**CG1737-RA – CG1737, isoform A in Drosophila melanogaster**

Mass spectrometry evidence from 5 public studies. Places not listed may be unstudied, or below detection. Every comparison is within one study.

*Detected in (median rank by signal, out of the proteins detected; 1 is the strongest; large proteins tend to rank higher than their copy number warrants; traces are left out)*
  head | #1900 of 5300 (1 study)
  S2R+ cells | #2300 of 4200 (1 study)

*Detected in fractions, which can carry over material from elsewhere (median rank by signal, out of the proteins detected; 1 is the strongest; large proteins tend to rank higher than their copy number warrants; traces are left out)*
  embryo, nuclear matrix | #110 of 1300 (1 study)
  embryo, nucleus | #640 of 3600 (1 study)

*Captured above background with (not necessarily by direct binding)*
  cytosolic V5-TurboID vs lacZ without TurboID — NeutrAvidin pull-downs of biotinylated proteins from fat body of Drosophila melanogaster larvae 6 h after wing imaginal disc ablation — quantified only in cytosolic V5-TurboID (n=3)
  cytosolic V5-TurboID vs lacZ without TurboID — NeutrAvidin pull-downs of biotinylated proteins from fat body of Drosophila melanogaster larvae 0 h after wing imaginal disc ablation — 30x (n=3)